Wls (Protein wntless homolog), Mus musculus [Q6DID7]

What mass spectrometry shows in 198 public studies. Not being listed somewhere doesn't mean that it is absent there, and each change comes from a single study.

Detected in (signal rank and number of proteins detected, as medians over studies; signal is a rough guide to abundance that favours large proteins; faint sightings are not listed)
fibroblasts — rank 1300 of 7900 (1 study)
muscle stem cells — rank 1300 of 6900 (1 study)
calvarial osteoblasts — rank 1100 of 4800 (1 study)
tenocytes — rank 1300 of 6200 (1 study)
mesangial cells — rank 990 of 3500 (1 study)
kidney glomerulus — rank 1800 of 8800 (1 study)
posterior presomitic mesoderm — rank 1700 of 7400 (1 study)
spinal cord neural stem cells — rank 1400 of 5400 (1 study)
fetal liver HSPCs — rank 1100 of 3300 (1 study)
embryonic fibroblasts — rank 1700 of 6600 (16 studies, middle half 1300 to 2400)
skin fibroblasts — rank 1500 of 5400 (1 study)
anterior presomitic mesoderm — rank 1800 of 7500 (1 study)
cardiomyocytes — rank 1600 of 5500 (1 study)
cortical astrocytes — rank 1700 of 6500 (1 study)
cardiac outflow tract — rank 1700 of 6200 (1 study)
skin — rank 1600 of 5500 (2 studies, 1400 to 1900)
C2C12 myotubes — rank 1600 of 5400 (2 studies, 940 to 2400)
pericytes — rank 1600 of 5000 (1 study)
J774A.1 cells — rank 1800 of 5900 (1 study)
C2C12 cells — rank 1900 of 6100 (2 studies, 1800 to 1900)
B16 cells — rank 1800 of 5600 (1 study)
somites — rank 2200 of 7500 (1 study)
head — rank 2000 of 5800 (1 study)
glomerulus — rank 1700 of 4100 (2 studies, 1400 to 2100)
Y1 cells — rank 1600 of 3400 (1 study)
thoracic aorta — rank 2400 of 7900 (1 study)
lymph node fibroblastic reticular cells — rank 1500 of 2800 (1 study)
podocytes — rank 2100 of 5500 (2 studies, 1200 to 3000)
cortical thymic epithelial cells — rank 1500 of 2900 (1 study)
pancreatic islets — rank 2700 of 8400 (3 studies, 1900 to 3100)
NIH-3T3 cells — rank 2000 of 4900 (5 studies, 1700 to 2600)
NSC-34 cells — rank 2300 of 6300 (1 study)
cerebral microvessels — rank 1400 of 2300 (1 study)
cultured microglia — rank 2500 of 7000 (1 study)
MIN6 cells — rank 2700 of 8300 (1 study)
embryo head — rank 2700 of 7400 (1 study)
LLC cells — rank 2300 of 5500 (1 study)
primary neurons — rank 3000 of 9200 (1 study)
stomach — rank 2800 of 7700 (3 studies, 2600 to 4000)
glomeruli — rank 3100 of 9700 (1 study)
colon — rank 3100 of 9400 (2 studies, 3000 to 3200)
lung — rank 2900 of 8200 (6 studies, 2400 to 3900)
lung fibroblasts — rank 2700 of 7100 (1 study)
kidney tubules — rank 2500 of 6100 (2 studies, 2100 to 3000)
embryo — rank 2500 of 5700 (1 study)
kidney — rank 2800 of 6600 (13 studies, middle half 2500 to 3100)
B16-F10 cells — rank 3000 of 7400 (1 study)
primary myoblasts — rank 2500 of 5000 (2 studies, 2400 to 2600)
spinal cord macrophages — rank 3200 of 8400 (1 study)
pancreatic epithelial cells — rank 2600 of 5400 (1 study)
lung neutrophils — rank 2300 of 4000 (2 studies, 1900 to 2700)
gastruloids — rank 2400 of 4400 (1 study)
brain endothelial cells — rank 2900 of 6400 (2 studies, 2200 to 3700)
ML-1 cells — rank 3100 of 7000 (1 study)
preosteoclasts — rank 2800 of 5600 (1 study)
visceral adipose tissue — rank 3500 of 8700 (1 study)
skeletal muscle — rank 2800 of 5600 (4 studies, 2100 to 5100)
lineage-negative bone marrow cells — rank 2400 of 4000 (1 study)
γδT17 cells — rank 3000 of 6100 (1 study)
thymus — rank 3500 of 7900 (2 studies, 2800 to 4200)
gonadal white adipocytes — rank 3400 of 7600 (1 study)
N9 microglia — rank 3100 of 6300 (1 study)
colon epithelial cells — rank 3300 of 6800 (3 studies, 2500 to 3900)
bone marrow neutrophils — rank 2400 of 3700 (2 studies, 2200 to 2700)
microglia — rank 3300 of 7000 (5 studies, 1000 to 5400)
heart — rank 3200 of 6600 (2 studies, 3200 to 3300)
gastric epithelial cells — rank 2700 of 4400 (1 study)
splenic red pulp macrophages — rank 3200 of 6400 (1 study)
subcutaneous adipose tissue — rank 3800 of 8700 (1 study)
paw skin — rank 3400 of 6900 (2 studies, 2900 to 3900)
Paneth cells — rank 2800 of 4600 (1 study)
BV-2 cells — rank 3200 of 6200 (3 studies, 2700 to 3500)
calvaria — rank 2800 of 4600 (1 study)
mIMCD3 cells — rank 3100 of 5400 (1 study)
glomerular endothelial cells — rank 2700 of 4000 (1 study)
bone marrow monocytes — rank 2800 of 4200 (1 study)
bone marrow-derived macrophages — rank 3400 of 6300 (4 studies, 2000 to 4500)
CD8+ T cells — rank 3700 of 7700 (4 studies, 2100 to 5500)
T cells — rank 3400 of 6100 (1 study)
Paneth cells (Mus musculus with Salmonella enterica) — rank 2900 of 4600 (1 study)
immortalized macrophages — rank 3000 of 4900 (1 study)
cortical neurons — rank 3600 of 6900 (3 studies, 2500 to 4200)
ovary — rank 3600 of 6900 (2 studies, 3100 to 4200)
Ba/F3 cells — rank 3300 of 5700 (1 study)
pancreatic cancer cells — rank 3700 of 7100 (1 study)
peritoneal macrophages — rank 3700 of 6800 (1 study)
natural killer cells — rank 3000 of 4600 (1 study)
IMG microglial cells — rank 3900 of 7700 (2 studies, 3200 to 4600)
retinal progenitor cells — rank 3100 of 4700 (1 study)
left ventricle — rank 3200 of 5100 (2 studies, 2800 to 3600)
colon (Mus musculus with Citrobacter rodentium) — rank 3100 of 4700 (1 study)
intestinal epithelial cells — rank 3900 of 7300 (1 study)
colon epithelium (Mus musculus with Citrobacter rodentium) — rank 3600 of 6300 (1 study)
lung adenocarcinoma cells — rank 3400 of 5500 (1 study)
hippocampus — rank 3800 of 6800 (1 study)
aorta — rank 3200 of 4800 (1 study)
small intestine — rank 3800 of 6900 (1 study)
hematopoietic progenitor cells — rank 3800 of 6600 (1 study)
bone marrow — rank 4100 of 7600 (2 studies, 3700 to 4400)
small intestine epithelium — rank 3300 of 4900 (1 study)
hippocampal neurons — rank 4000 of 7300 (2 studies, 3300 to 4700)
liver-recruited macrophages — rank 3200 of 4600 (1 study)
epididymal white adipose tissue — rank 3900 of 6700 (2 studies, 3300 to 4500)
pancreas — rank 4100 of 7400 (2 studies, 3400 to 4800)
AML cells — rank 3600 of 5600 (1 study)
forebrain — rank 4200 of 7600 (1 study)
subcutaneous white adipose tissue — rank 4000 of 6900 (2 studies, 2500 to 5500)
MEF cells — rank 3400 of 5100 (1 study)
cortex — rank 3900 of 6700 (1 study)
jejunum — rank 4200 of 7600 (2 studies, 3400 to 5100)
spinal cord stem cell cultures — rank 3400 of 4900 (1 study)
adipose tissue — rank 3900 of 6500 (1 study)
lung tumor — rank 3600 of 5500 (1 study)
ileum — rank 3800 of 6100 (1 study)
bone marrow inflammatory monocytes — rank 4000 of 6700 (1 study)
brown adipose tissue — rank 3900 of 6300 (2 studies, 2400 to 5500)
proximal colon — rank 3800 of 5900 (1 study)
spleen — rank 4700 of 8600 (2 studies, 4400 to 4900)
E0771 cells — rank 4000 of 6000 (1 study)
liver — rank 4700 of 8100 (2 studies, 3400 to 6000)
large intestine — rank 4500 of 7300 (1 study)
distal colon — rank 4100 of 6000 (1 study)
immortalized bone marrow-derived macrophages — rank 4300 of 6300 (1 study)
liver sinusoidal endothelial cells — rank 4400 of 6500 (1 study)
dorsal root ganglion — rank 5400 of 8800 (2 studies, 4900 to 6000)
intestine — rank 5200 of 8000 (1 study)
brain — rank 5200 of 7800 (5 studies, 3500 to 6800)
striatum — rank 6000 of 8800 (1 study)
cerebral cortex — rank 5900 of 8600 (1 study)

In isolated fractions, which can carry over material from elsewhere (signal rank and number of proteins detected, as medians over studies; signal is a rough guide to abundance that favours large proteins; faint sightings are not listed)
neocortex, polysomes — rank 570 of 2000 (1 study)
C2C12 cells, cytoplasm — rank 1100 of 6900 (1 study)
lung, extracellular vesicles — rank 750 of 2600 (1 study)
brown adipocytes, mitochondria — rank 890 of 3200 (1 study)
bone marrow, membranes — rank 1700 of 8500 (1 study)

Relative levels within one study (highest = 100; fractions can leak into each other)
mesangial cells 100, podocytes 88, glomerular endothelial cells 15
kidney 100, brain 31, liver 26
kidney 100, brain 52, liver 28
fractions of neural stem cells: nucleus 100, whole 93, cytosol 41
fractions of 4T1 cells: 2800 g pellet 100, motile vesicles 75, blebbisomes 45, large extracellular vesicles 31, down to small extracellular vesicles 12

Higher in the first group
B cells purified from lymph nodes of adult C57BL/6 mice | anti-CD40 (40 h) vs naive | 2.4x (n=3)
B cells purified from lymph nodes of adult C57BL/6 mice | anti-IgM (40 h) vs naive | 3.3x (n=3)
B cells purified from lymph nodes of adult C57BL/6 mice | anti-IgM + anti-CD40 (40 h) vs naive | 2.2x (n=3)
mouse Ba/F3 cells expressing FLT3-ITD with the insertion in the juxtamembrane domain | quizartinib (24 h) vs untreated | 1.7x (n=4)
primary CD4+ T cells from mice transduced with a Foxk1 vector vs primary CD4+ T cells from mice transduced with an empty vector | FOXK1 overexpression vs empty vector, non-stimulated | 2x (n=4)
primary CD4+ T cells from mice transduced with an empty vector | CD3/CD28 activation for 48 h vs non-stimulated, empty vector | 2.4x (n=4)
EpCAM+ colonic epithelial cells sorted from distal colon of C57BL/6 mice | wild-type C. rodentium-attached cells (6 dpi) vs uninfected | 1.8x (n=3)
EpCAM+ colonic epithelial cells sorted from distal colon of C57BL/6 mice | CRM12 C. rodentium-attached cells (6 dpi) vs uninfected | 1.8x (n=3)
in vitro activated cytotoxic T lymphocytes from mouse, maintained in IL-2 | Usp30 knockout vs wild type, IL-2 maintained | 2.4x (n=4)
in vitro activated cytotoxic T lymphocytes from mouse, maintained in IL-2 | Usp30 knockout vs wild type, both restimulated with anti-CD3 for 4.5 h | 2.5x (n=4)
in vitro activated cytotoxic T lymphocytes from mouse, maintained in IL-2 | Usp30 knockout vs wild type, both restimulated with anti-CD3 for 4.5 h plus cycloheximide | 5.6x (n=4)
mouse embryonic fibroblasts and early iPSC colonies during reprogramming with Yamanaka factors | CYLD-deficient vs wild-type, day 3 of reprogramming | 1.9x (n=3)
mouse embryonic stem cell-derived gastruloids | 96 h vs 0 h | quantified only in 96 h (n=3)
mouse embryonic stem cell-derived gastruloids | 120 h vs 0 h | 2.1x (n=3)
intestinal epithelial cells isolated from the colon of mice | wild-type Citrobacter rodentium infection vs uninfected | 1.3x (n=2)
kidney of male mice | ischemia-reperfusion injury vs sham, both on methionine-deprived diet | 1.6x (n=3)
Lin-negative leukemia stem cells sorted from spleens of leukemic mice | Slc6a6 (TauT) knockout vs wild type | 3.2x (n=5)
liver of male C57BL/6 mice | CCl4 vs olive oil control | 1.6x (n=3)
cytoplasmic fraction of livers from 3-month-old C57BL/6 mice | hepatocyte-specific Atg7 knockout vs control | 6.5x
lung tissue of mice | bleomycin vs saline, in Vcan heterozygous mice | 2.2x (n=3)
macrophages differentiated in culture from mouse Hoxb8 progenitors with M-CSF | LPS (100 ng/ml, 24 h) vs untrained | 1.7x (n=4)
matrix vesicles isolated from extracellular matrix of MC3T3-E1 mouse osteoblast cultures | day 21 vs day 7 of osteogenic differentiation | 1.3x (n=3)
CD11b-positive microglia isolated from cerebrum of mice | APP NL-G-F knock-in vs wild type, 12 months old | 1.6x (n=3)
mouse NIH/3T3 fibroblasts | cycloheximide vs control | 1.9x (n=4)
right ventricle of mice | Pkp2 conditional knockout vs control | 1.3x (n=5)

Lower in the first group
CD8+ T cells from wild-type mice | CD3/CD28 stimulation for 48 h vs not stimulated, Foxk1 knockout | 2.4x (n=4)
mouse embryonic fibroblasts and early iPSC colonies during reprogramming with Yamanaka factors | day 3 vs day 0 of reprogramming, wild-type | 2.3x (n=3)
mouse embryonic fibroblasts and early iPSC colonies during reprogramming with Yamanaka factors | day 3 vs day 0 of reprogramming, CYLD-deficient | 1.7x (n=3)
mouse embryonic fibroblasts with non-phosphorylatable eIF2α (S51A, A/A) | 200 nM halofuginone (5 h) vs untreated, in eIF2α A/A cells | 1.4x (n=2)
immortalized mouse embryonic fibroblasts | Lonp1 siRNA knockdown vs non-targeting siRNA, both in Clpp knockout cells | quantified only in CLPP KO (n=3)
mouse embryonic fibroblasts | 1.5 mM IMT (48 h) vs untreated control | 2.2x (n=4)
gastrocnemius muscle of adult male mice | muscle-specific Taz knockout vs wild type, both on high-fat diet with fish oil | 1.7x (n=4)
immortalized mouse macrophages (wild type) | LPS (24 h) vs untreated | 1.5x (n=3)
immortalized mouse macrophages with CRISPR MARCKS knockout | LPS (6 h) vs untreated, in MARCKS knockout cells | 1.9x (n=3)
immortalized mouse macrophages with CRISPR MARCKS knockout | LPS (24 h) vs untreated, in MARCKS knockout cells | 1.8x (n=3)
mini-gut organoids grown from mouse Lgr5+ intestinal stem cells in Matrigel | differentiated enterocyte-like state (Wnt inhibition with IWP-2) vs crypt-like state (Wnt stimulation with CHIR99021) | 4.4x (n=3)
mini-gut organoids grown in Matrigel from mouse Lgr5+ intestinal stem cells | differentiated (Wnt inhibition, IWP-2) vs crypt-like (Wnt stimulation, CHIR99021) | 4.3x (n=3)
leukemia stem cell-enriched GFP+Kit+ bone marrow cells from mice transplanted with LSK cells transduced with an oncogene | AML1-ETO-driven vs MLL-AF9-driven leukemia | 2.8x (n=4)
liver of male C57BL/6 mice | NPLC0393 vs no NPLC0393, both with CCl4 | 1.4x (n=3)
mouse macrophages in culture | Neisseria OMVs (50 µg/mL, 24 h) vs PBS | 1.8x (n=3)
cultured primary mouse mast cells | IL-4 and IL-33 vs untreated | 1.6x (n=4)
cultured primary mouse mast cells | IgE, IL-4 and IL-33 vs untreated | 1.5x (n=4)
mouse embryonic fibroblast (MEF) cells | osmotic stress (sucrose 450 mosm/L, 24 h) vs control medium, both Bpgm knockdown | 3.7x (n=5)
oocyte-like cells (mini-oocytes) induced in culture from mouse embryonic stem cells vs fully grown oocytes collected from ovaries of mice | 4F mini-oocytes (day 21) vs in vivo fully grown oocytes | quantified only in In vivo oocytes (n=3)
oocyte-like cells (mini-oocytes) induced in culture from mouse embryonic stem cells vs fully grown oocytes collected from ovaries of mice | 8F mini-oocytes (day 21) vs in vivo fully grown oocytes | quantified only in In vivo oocytes (n=3)
cultured NG2-positive pericytes from mouse skin | siRNA knockdown vs negative control siRNA | 1.6x (n=3)
back skin of adult mice | imiquimod with vehicle gel vs vehicle gel only | 1.5x (n=6)
small intestinal crypts of young mice | dietary restriction vs ad libitum feeding | 1.9x (n=4)
subcutaneous white adipose tissue of male C57BL/6J mice | cold (5 °C) vs thermoneutral (30 °C), 3 weeks | 1.9x (n=5)

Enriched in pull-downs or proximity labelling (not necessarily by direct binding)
APEX2 proximity-labelling streptavidin pull-downs from mouse C2C12 myoblasts | Twinkle-K320E-APEX2 vs empty vector | quantified only in K320E-APEX2 (n=3)

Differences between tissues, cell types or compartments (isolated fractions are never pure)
extracellular vesicles from mouse 4T1 breast cancer cells | MoVes vs small EVs | 6.9x higher (n=3)
extracellular vesicles from mouse 4T1 breast cancer cells | MoVes vs large EVs | 2x higher (n=3)
Mus musculus | brain capillary fraction vs whole brain lysate | 6.7x higher (n=4)
FACS-sorted cells from mouse embryonic stem cell-derived gastruloids | BFP-positive vs reporter-negative cells | quantified only in Rest (n=3)
FACS-sorted cells from mouse embryonic stem cell-derived gastruloids | RFP-positive vs reporter-negative cells | 1.5x lower (n=3)
Mus musculus | villi vs crypts, both pair-fed | 1.9x lower (n=7)
Mus musculus | kidney vs brain | 3.2x higher (n=2)
Mus musculus | kidney vs brain | 1.9x higher (n=2)
Mus musculus | liver vs brain | 1.9x lower (n=2)
Mus musculus | mesangial cells vs endothelial cells | 6.6x higher (n=5)
mouse neural stem cells | nucleus vs cytosol | 2.4x higher (n=4)
Mus musculus | podocytes vs endothelial cells | 4.7x higher (n=5)